**Tc00.1047053510355.269 – Cytochrome b5, putative, Trypanosoma cruzi**

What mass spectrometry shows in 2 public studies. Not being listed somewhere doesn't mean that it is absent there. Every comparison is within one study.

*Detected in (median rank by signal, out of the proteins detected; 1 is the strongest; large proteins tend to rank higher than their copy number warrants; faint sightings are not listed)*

* epimastigotes | rank 380 of 7500 (1 study)
* trypomastigotes | rank 450 of 3400 (1 study)
* cultured cells | rank 490 of 3200 (1 study)
* amastigotes | rank 710 of 4700 (1 study)
* cultured cells (Trypanosoma cruzi with Rattus norvegicus) | rank 1200 of 3100 (1 study)

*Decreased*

* Trypanosoma cruzi Sylvio X10 metacyclic trypomastigotes purified from culture vs Trypanosoma cruzi Sylvio X10 epimastigotes from axenic culture | metacyclic trypomastigotes vs epimastigotes | 2.5x (n=4)
* Trypanosoma cruzi Sylvio X10 amastigotes purified from infected H9-C2 cardiomyocyte cultures vs Trypanosoma cruzi Sylvio X10 epimastigotes from axenic culture | amastigotes vs epimastigotes | 2.5x (n=4)
* Trypanosoma cruzi Sylvio X10 cell culture-derived trypomastigotes from infected H9-C2 cardiomyocyte cultures vs Trypanosoma cruzi Sylvio X10 epimastigotes from axenic culture | cell-derived trypomastigotes vs epimastigotes | 2.2x (n=4)